# Proximity partners of KRAS G12C in human A549 lung adenocarcinoma cells (rows 1–207 of 414)

KRAS carrying the G12C substitution, a common oncogenic mutation that locks the GTPase in its active, GTP-bound state, was fused to the fast biotin ligase PhastID. Proteins biotinylated near the bait were captured on streptavidin and compared with pull-downs from a no-bait ligase control. KRAS sits at the inner plasma membrane and signals through effectors such as RAF kinases.

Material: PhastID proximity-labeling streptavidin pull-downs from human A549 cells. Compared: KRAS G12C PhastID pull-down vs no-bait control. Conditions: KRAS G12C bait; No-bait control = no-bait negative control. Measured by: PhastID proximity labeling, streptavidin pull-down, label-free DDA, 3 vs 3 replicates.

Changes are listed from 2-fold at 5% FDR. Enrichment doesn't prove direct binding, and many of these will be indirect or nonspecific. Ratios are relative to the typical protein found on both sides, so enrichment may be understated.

Of 934 proteins tested, 414 were enriched.

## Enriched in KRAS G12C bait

| gene | accession | name | fold change |
| --- | --- | --- | --- |
| SLC3A2 | P08195 | Amino acid transporter heavy chain SLC3A2 | 2100x |
| SLC39A10 | Q9ULF5 | Zinc transporter ZIP10 | 810x |
| ROBO1 | Q9Y6N7 | Roundabout homolog 1 | 800x |
| PTPRG | P23470 | Receptor-type tyrosine-protein phosphatase gamma | 700x |
| ITGB1 | P05556 | Integrin beta-1 | 660x |
| KRAS/HRAS/NRAS | P01116 | GTPase KRas | 500x |
| EPHA2 | P29317 | Ephrin type-A receptor 2 | 470x |
| FLVCR1 | Q9Y5Y0 | Choline/ethanolamine transporter FLVCR1 | 350x |
| HLA-A | P04439 | HLA class I histocompatibility antigen, A alpha chain | 330x |
| DCBLD1 | Q8N8Z6 | Discoidin, CUB and LCCL domain-containing protein 1 | 250x |
| IGSF3 | O75054 | Immunoglobulin superfamily member 3 | 240x |
| LNPEP | Q9UIQ6 | Leucyl-cystinyl aminopeptidase | 230x |
| MTOR | P42345 | Serine/threonine-protein kinase mTOR | 220x |
| SLC1A5 | Q15758 | Neutral amino acid transporter B(0) | 210x |
| SEPTIN10 | Q9P0V9 | Septin-10 | 210x |
| SHOC2 | Q9UQ13 | Leucine-rich repeat protein SHOC-2 | 200x |
| TSC1 | Q92574 | Hamartin | 180x |
| DAG1 | Q14118 | Dystroglycan 1 | 180x |
| NOTCH1 | P46531 | Neurogenic locus notch homolog protein 1 | 180x |
| CARMIL2 | Q6F5E8 | Capping protein, Arp2/3 and myosin-I linker protein 2 | 170x |
| SLC16A1 | P53985 | Monocarboxylate transporter 1 | 160x |
| ERBB2 | P04626 | Receptor tyrosine-protein kinase erbB-2 | 150x |
| SLC7A5 | Q01650 | Large neutral amino acids transporter small subunit 1 | 140x |
| SLC38A1 | Q9H2H9 | Sodium-coupled neutral amino acid symporter 1 | 140x |
| PPFIBP1 | Q86W92 | Liprin-beta-1 | 130x |
| FAM83B | Q5T0W9 | Protein FAM83B | 130x |
| CD99 | P14209 | CD99 antigen | 130x |
| TBC1D10A | Q9BXI6 | TBC1 domain family member 10A | 130x |
| LZTR1 | Q8N653 | Leucine-zipper-like transcriptional regulator 1 | 120x |
| PCCA | P05165 | Propionyl-CoA carboxylase alpha chain, mitochondrial | 120x |
| EGFR | P00533 | Epidermal growth factor receptor | 120x |
| RAB23 | Q9ULC3 | Ras-related protein Rab-23 | 120x |
| EFNB2 | P52799 | Ephrin-B2 | 120x |
| SLC4A7 | Q9Y6M7 | Sodium bicarbonate cotransporter 3 | 120x |
| ATP1A1 | P05023 | Sodium/potassium-transporting ATPase subunit alpha-1 | 110x |
| AFAP1L2 | Q8N4X5 | Actin filament-associated protein 1-like 2 | 110x |
| JAM3 | Q9BX67 | Junctional adhesion molecule C | 110x |
| PPFIA1 | Q13136 | Liprin-alpha-1 | 110x |
| SNAP23 | O00161 | Synaptosomal-associated protein 23 | 110x |
| CTNNB1 | P35222 | Catenin beta-1 | 100x |
| PKP4 | Q99569 | Plakophilin-4 | 100x |
| EPB41L5 | Q9HCM4 | Band 4.1-like protein 5 | 100x |
| ITGA6 | P23229 | Integrin alpha-6 | 100x |
| MCAM | P43121 | Cell surface glycoprotein MUC18 | 99x |
| KIRREL1 | Q96J84 | Kin of IRRE-like protein 1 | 95x |
| WASF2 | Q9Y6W5 | Actin-binding protein WASF2 | 91x |
| MINK1 | Q8N4C8 | Misshapen-like kinase 1 | 88x |
| DSG2 | Q14126 | Desmoglein-2 | 87x |
| ITGA4 | P13612 | Integrin alpha-4 | 82x |
| ACACB | O00763 | Acetyl-CoA carboxylase 2 | 82x |
| SPTBN2 | O15020 | Spectrin beta chain, non-erythrocytic 2 | 81x |
| NECTIN3 | Q9NQS3 | Nectin-3 | 81x |
| SH3BP4 | Q9P0V3 | SH3 domain-binding protein 4 | 80x |
| SLC38A2 | Q96QD8 | Sodium-coupled neutral amino acid symporter 2 | 79x |
| ATP2B1 | P20020 | Plasma membrane calcium-transporting ATPase 1 | 78x |
| PTPN3 | P26045 | Tyrosine-protein phosphatase non-receptor type 3 | 75x |
| EPN2 | O95208 | Epsin-2 | 69x |
| MPZL1 | O95297 | Myelin protein zero-like protein 1 | 67x |
| VAMP2 | P63027 | Vesicle-associated membrane protein 2 | 67x |
| NDUFAF2 | Q8N183 | NADH dehydrogenase [ubiquinone] 1 alpha subcomplex assembly factor 2 | 65x |
| CDC42EP1 | Q00587 | Cdc42 effector protein 1 | 63x |
| SPRED2 | Q7Z698 | Sprouty-related, EVH1 domain-containing protein 2 | 62x |
| AKAP12 | Q02952 | A-kinase anchor protein 12 | 58x |
| RICTOR | Q6R327 | Rapamycin-insensitive companion of mTOR | 57x |
| CDC27 | P30260 | Cell division cycle protein 27 homolog | 57x |
| MAP4K2 | Q12851 | Mitogen-activated protein kinase kinase kinase kinase 2 | 56x |
| FRMD6 | Q96NE9 | FERM domain-containing protein 6 | 56x |
| RAF1 | P04049 | RAF proto-oncogene serine/threonine-protein kinase | 56x |
| CYFIP1/CYFIP2 | Q7L576 | Cytoplasmic FMR1-interacting protein 1 | 56x |
| EPB41L2 | O43491 | Band 4.1-like protein 2 | 54x |
| ZDHHC20 | Q5W0Z9 | Palmitoyltransferase ZDHHC20 | 53x |
| ADAM9 | Q13443 | Disintegrin and metalloproteinase domain-containing protein 9 | 53x |
| TBC1D12 | O60347 | TBC1 domain family member 12 | 53x |
| YES1 | P07947 | Tyrosine-protein kinase Yes | 51x |
| SPRY4 | Q9C004 | Protein sprouty homolog 4 | 50x |
| SEPTIN7 | Q16181 | Septin-7 | 49x |
| RALA | P11233 | Ras-related protein Ral-A | 48x |
| CDC42EP4 | Q9H3Q1 | Cdc42 effector protein 4 | 47x |
| TFRC | P02786 | Transferrin receptor protein 1 | 47x |
| KIAA0319L | Q8IZA0 | Dyslexia-associated protein KIAA0319-like protein | 47x |
| C2CD2 | Q9Y426 | C2 domain-containing protein 2 | 46x |
| RTKN2 | Q8IZC4 | Rhotekin-2 | 46x |
| SYTL4 | Q96C24 | Synaptotagmin-like protein 4 | 45x |
| SLC12A2 | P55011 | Solute carrier family 12 member 2 | 45x |
| LLGL1 | Q15334 | Lethal(2) giant larvae protein homolog 1 | 44x |
| ABCC5 | O15440 | ATP-binding cassette sub-family C member 5 | 43x |
| STEAP3 | Q658P3 | Metalloreductase STEAP3 | 43x |
| CXADR | P78310 | Coxsackievirus and adenovirus receptor | 42x |
| RP2 | O75695 | Protein XRP2 | 42x |
| RIPOR1 | Q6ZS17 | Rho family-interacting cell polarization regulator 1 | 42x |
| EFNB1 | P98172 | Ephrin-B1 | 41x |
| HLA-C | P10321 | HLA class I histocompatibility antigen, C alpha chain | 41x |
| CDC42BPA | Q5VT25 | Serine/threonine-protein kinase MRCK alpha | 41x |
| SLC29A1 | Q99808 | Equilibrative nucleoside transporter 1 | 40x |
| YKT6 | O15498 | Synaptobrevin homolog YKT6 | 39x |
| ADD2 | P35612 | Beta-adducin | 38x |
| MARCKS | P29966 | Myristoylated alanine-rich C-kinase substrate | 38x |
| PIP5K1A/PIPSL | Q99755 | Phosphatidylinositol 4-phosphate 5-kinase type-1 alpha | 37x |
| VAMP3 | Q15836 | Vesicle-associated membrane protein 3 | 37x |
| SOWAHC | Q53LP3 | Ankyrin repeat domain-containing protein SOWAHC | 37x |
| RAB1A | P62820 | Ras-related protein Rab-1A | 37x |
| PKN2 | Q16513 | Serine/threonine-protein kinase N2 | 37x |
| NECTIN2 | Q92692 | Nectin-2 | 36x |
| ARHGAP31 | Q2M1Z3 | Rho GTPase-activating protein 31 | 35x |
| TBC1D10B | Q4KMP7 | TBC1 domain family member 10B | 35x |
| WDR20 | Q8TBZ3 | WD repeat-containing protein 20 | 34x |
| CCDC8 | Q9H0W5 | Coiled-coil domain-containing protein 8 | 34x |

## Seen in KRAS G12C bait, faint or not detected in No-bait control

| gene name | accession | name | replicates detected |
| --- | --- | --- | --- |
| SLC30A1 | Q9Y6M5 | Proton-coupled zinc antiporter SLC30A1 | 3/3 |
| RAB35 | Q15286 | Ras-related protein Rab-35 | 3/3 |
| LSR | Q86X29 | Lipolysis-stimulated lipoprotein receptor | 3/3 |
| CD276 | Q5ZPR3 | CD276 antigen | 3/3 |
| SLC12A7 | Q9Y666 | Solute carrier family 12 member 7 | 3/3 |
| DCBLD2 | Q96PD2 | Discoidin, CUB and LCCL domain-containing protein 2 | 3/3 |
| ARF6 | P62330 | ADP-ribosylation factor 6 | 3/3 |
| RADIL | Q96JH8 | Ras-associating and dilute domain-containing protein | 3/3 |
| STOM | P27105 | Stomatin | 3/3 |
| SLC2A3/SLC2A14 | P11169 | Solute carrier family 2, facilitated glucose transporter member 3 | 3/3 |
| PTPRJ | Q12913 | Receptor-type tyrosine-protein phosphatase eta | 3/3 |
| SLC39A6 | Q13433 | Zinc transporter ZIP6 | 3/3 |
| SEPTIN8 | Q92599 | Septin-8 | 3/3 |
| CACHD1 | Q5VU97 | VWFA and cache domain-containing protein 1 | 3/3 |
| LYN | P07948 | Tyrosine-protein kinase Lyn | 3/3 |
| ATP13A3 | Q9H7F0 | Polyamine-transporting ATPase 13A3 | 3/3 |
| ARL13B | Q3SXY8 | ADP-ribosylation factor-like protein 13B | 3/3 |
| HLA-B | P01889 | HLA class I histocompatibility antigen, B alpha chain | 3/3 |
| SLC19A1 | P41440 | Reduced folate transporter | 3/3 |
| FLRT2 | O43155 | Leucine-rich repeat transmembrane protein FLRT2 | 3/3 |
| EPHB2 | P29323 | Ephrin type-B receptor 2 | 3/3 |
| CASK | O14936 | Peripheral plasma membrane protein CASK | 3/3 |
| SLC2A1 | P11166 | Solute carrier family 2, facilitated glucose transporter member 1 | 3/3 |
| LRP4 | O75096 | Low-density lipoprotein receptor-related protein 4 | 3/3 |
| SLC39A14 | Q15043 | Metal cation symporter ZIP14 | 3/3 |
| CBARP | Q8N350 | Voltage-dependent calcium channel beta subunit-associated regulatory protein | 3/3 |
| F11R | Q9Y624 | Junctional adhesion molecule A | 3/3 |
| SLC7A1 | P30825 | High affinity cationic amino acid transporter 1 | 3/3 |
| SLC5A6 | Q9Y289 | Sodium-dependent multivitamin transporter | 3/3 |
| SLC26A2 | P50443 | Sulfate transporter | 3/3 |
| DGKD | Q16760 | Diacylglycerol kinase delta | 3/3 |
| SLC23A2 | Q9UGH3 | Solute carrier family 23 member 2 | 3/3 |
| RALGDS | Q12967 | Ral guanine nucleotide dissociation stimulator | 3/3 |
| STK11 | Q15831 | Serine/threonine-protein kinase STK11 | 3/3 |
| EPHB4 | P54760 | Ephrin type-B receptor 4 | 3/3 |
| SPRY1 | O43609 | Protein sprouty homolog 1 | 3/3 |
| TNFRSF10A | O00220 | Tumor necrosis factor receptor superfamily member 10A | 3/3 |
| UACA | Q9BZF9 | Uveal autoantigen with coiled-coil domains and ankyrin repeats | 3/3 |
| ZFYVE9 | O95405 | Zinc finger FYVE domain-containing protein 9 | 3/3 |
| RAB14 | P61106 | Ras-related protein Rab-14 | 3/3 |
| RELL1 | Q8IUW5 | RELT-like protein 1 | 3/3 |
| LLGL2 | Q6P1M3 | LLGL scribble cell polarity complex component 2 | 3/3 |
| PKN3 | Q6P5Z2 | Serine/threonine-protein kinase N3 | 3/3 |
| SLC20A1 | Q8WUM9 | Sodium-dependent phosphate transporter 1 | 3/3 |
| STX3 | Q13277 | Syntaxin-3 | 3/3 |
| NCR3LG1 | Q68D85 | Natural cytotoxicity triggering receptor 3 ligand 1 | 3/3 |
| ELFN1 | P0C7U0 | Protein ELFN1 | 3/3 |
| LRRC8A | Q8IWT6 | Volume-regulated anion channel subunit LRRC8A | 3/3 |
| TMEM237 | Q96Q45 | Transmembrane protein 237 | 3/3 |
| YWHAQ | P27348 | 14-3-3 protein theta | 3/3 |
| TBC1D14 | Q9P2M4 | TBC1 domain family member 14 | 3/3 |
| SIRPA/SIRPB1 | P78324 | Tyrosine-protein phosphatase non-receptor type substrate 1 | 3/3 |
| SDK2 | Q58EX2 | Protein sidekick-2 | 3/3 |
| EEPD1 | Q7L9B9 | Endonuclease/exonuclease/phosphatase family domain-containing protein 1 | 3/3 |
| LZTS1 | Q9Y250 | Leucine zipper putative tumor suppressor 1 | 3/3 |
| PANX1 | Q96RD7 | Pannexin-1 | 3/3 |
| RAB22A | Q9UL26 | Ras-related protein Rab-22A | 3/3 |
| WLS | Q5T9L3 | Protein wntless homolog | 3/3 |
| TIAM1 | Q13009 | Rho guanine nucleotide exchange factor TIAM1 | 3/3 |
| SLC5A3 | P53794 | Sodium/myo-inositol cotransporter | 3/3 |
| SLC6A6 | P31641 | Sodium- and chloride-dependent taurine transporter | 3/3 |
| SPRY2 | O43597 | Protein sprouty homolog 2 | 3/3 |
| CSPG4 | Q6UVK1 | Chondroitin sulfate proteoglycan 4 | 3/3 |
| NOTCH3 | Q9UM47 | Neurogenic locus notch homolog protein 3 | 3/3 |
| SOCS6 | O14544 | Suppressor of cytokine signaling 6 | 3/3 |
| ARRDC1 | Q8N5I2 | Arrestin domain-containing protein 1 | 3/3 |
| SLC1A4 | P43007 | Neutral amino acid transporter A | 3/3 |
| RAB11A/RAB11B | P62491 | Ras-related protein Rab-11A | 3/3 |
| SLC26A6 | Q9BXS9 | Solute carrier family 26 member 6 | 3/3 |
| SLC19A2 | O60779 | Thiamine transporter 1 | 3/3 |
| MICAL3 | Q7RTP6 | [F-actin]-monooxygenase MICAL3 | 3/3 |
| ATP8B2 | P98198 | Phospholipid-transporting ATPase ID | 3/3 |
| SLC12A6/SLC12A4/SLC12A5 | Q9UHW9 | Solute carrier family 12 member 6 | 3/3 |
| RALB | P11234 | Ras-related protein Ral-B | 3/3 |
| ALCAM | Q13740 | CD166 antigen | 3/3 |
| SPRED1 | Q7Z699 | Sprouty-related, EVH1 domain-containing protein 1 | 3/3 |
| C2CD2L | O14523 | Phospholipid transfer protein C2CD2L | 3/3 |
| SDC4 | P31431 | Syndecan-4 | 3/3 |
| PLXNA1/PLXNA3/PLXNA4/… | Q9UIW2 | Plexin-A1 | 3/3 |
| ANO6 | Q4KMQ2 | Anoctamin-6 | 3/3 |
| GPRIN1 | Q7Z2K8 | G protein-regulated inducer of neurite outgrowth 1 | 3/3 |
| ARVCF | O00192 | Splicing regulator ARVCF | 3/3 |
| FAM234A | Q9H0X4 | Protein FAM234A | 3/3 |
| EFR3B | Q9Y2G0 | Protein EFR3 homolog B | 3/3 |
| FMNL3/FMNL2 | Q8IVF7 | Formin-like protein 3 | 3/3 |
| RAB3B | P20337 | Ras-related protein Rab-3B | 3/3 |
| SBF2 | Q86WG5 | Myotubularin-related protein 13 | 3/3 |
| PLSCR3 | Q9NRY6 | Phospholipid scramblase 3 | 3/3 |
| GJA1 | P17302 | Gap junction alpha-1 protein | 3/3 |
| PLEKHH3 | Q7Z736 | Pleckstrin homology domain-containing family H member 3 | 3/3 |
| DEPDC1B | Q8WUY9 | DEP domain-containing protein 1B | 3/3 |
| ANTXR1 | Q9H6X2 | Anthrax toxin receptor 1 | 3/3 |
| RFTN1 | Q14699 | Raftlin | 3/3 |
| PAICS | P22234 | Bifunctional phosphoribosylaminoimidazole carboxylase/phosphoribosylaminoimidazole succinocarboxamide synthetase | 3/3 |
| MAP3K21 | Q5TCX8 | Mitogen-activated protein kinase kinase kinase 21 | 3/3 |
| FURIN | P09958 | Furin | 3/3 |
| LRRC8C | Q8TDW0 | Volume-regulated anion channel subunit LRRC8C | 3/3 |
| LRRC8D | Q7L1W4 | Volume-regulated anion channel subunit LRRC8D | 3/3 |
| DAAM1 | Q9Y4D1 | Disheveled-associated activator of morphogenesis 1 | 3/3 |
| ROR1 | Q01973 | Inactive tyrosine-protein kinase transmembrane receptor ROR1 | 3/3 |

Enriched proteins are largely plasma-membrane transporters, receptors and adhesion molecules, together with SHOC2, a scaffold that helps activate RAF downstream of RAS. mTOR and TSC1 also appear. Proximity labelling captures neighbours as well as direct binders.